Arabidopsis thaliana TWN2 Valine--tRNA ligase, mitochondrial 1

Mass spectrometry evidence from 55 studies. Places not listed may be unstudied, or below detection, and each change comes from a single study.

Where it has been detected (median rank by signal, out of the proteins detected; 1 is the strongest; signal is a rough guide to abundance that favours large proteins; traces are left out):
• mature pollen; #570 of 3700 (1 study)
• leaf epidermis; #580 of 3700 (1 study)
• whole plant; #720 of 4600 (5 studies, 600 to 4300)
• leaf epidermis (Arabidopsis thaliana with Fusarium graminearum); #650 of 3600 (1 study)
• cell suspension culture; #800 of 4800 (1 study)
• embryo; #510 of 1900 (1 study)
• root; #990 of 5700 (6 studies, 710 to 2600)
• seedling; #890 of 4200 (16 studies, middle half 710 to 1100)
• rosette; #880 of 3100 (4 studies, 730 to 1200)
• cultured cells; #930 of 3500 (3 studies, 420 to 980)
• dry seed; #900 of 2800 (1 study)
• leaf; #940 of 2900 (10 studies, middle half 880 to 1300)
• shoot; #1200 of 4400 (5 studies, 610 to 2900)
• seed; #760 of 1400 (3 studies, 160 to 1400)

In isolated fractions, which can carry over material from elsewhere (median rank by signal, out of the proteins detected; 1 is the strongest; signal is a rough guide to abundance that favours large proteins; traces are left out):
• cotyledon, soluble fraction; #220 of 1800 (1 study)
• leaf, ammonium sulfate fraction; #290 of 1300 (1 study)
• seed, polysomes; #680 of 5300 (1 study)
• cell suspension culture, soluble fraction; #870 of 6000 (1 study)
• seed, monosomes; #1100 of 6300 (1 study)

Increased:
• 3-day-old Arabidopsis thaliana seedlings | heterozygous uS10c deletion vs wild type | 1.7-fold (n=3)

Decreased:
• seeds of Arabidopsis thaliana Col-0 | 72 h vs 48 h after imbibition | 5.4-fold (n=3)